CRCT1 Cysteine-rich C-terminal protein 1 in Homo sapiens

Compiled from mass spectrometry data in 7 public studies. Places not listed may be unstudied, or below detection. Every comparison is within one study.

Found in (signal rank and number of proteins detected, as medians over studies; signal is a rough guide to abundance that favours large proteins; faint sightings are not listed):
cervix | #240 of 460 (1 study)
esophagus | #1500 of 4100 (2 studies, 280 to 2600)
uterine fluid | #1500 of 2400 (1 study)
bronchial epithelial cells | #2300 of 3600 (2 studies, 1000 to 3700)
bronchial epithelial cells (Homo sapiens with Severe acute respiratory syndrome-related coronavirus) | #3400 of 5400 (1 study)
bronchial epithelial cells (Homo sapiens with Severe acute respiratory syndrome coronavirus 2) | #3500 of 5400 (1 study)
head and neck squamous cell carcinoma tumor | #5800 of 9200 (1 study)

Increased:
DZNep vs vehicle, mock-infected [primary normal human bronchial epithelial cells (NHBE) grown in culture]: 2x (n=6)
DZNep vs vehicle, SARS-CoV infected [primary normal human bronchial epithelial cells (NHBE) grown in culture]: 2.4x (n=6)

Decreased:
active eosinophilic esophagitis vs controls without active disease [esophageal biopsies from people]: 2.6x (n=15)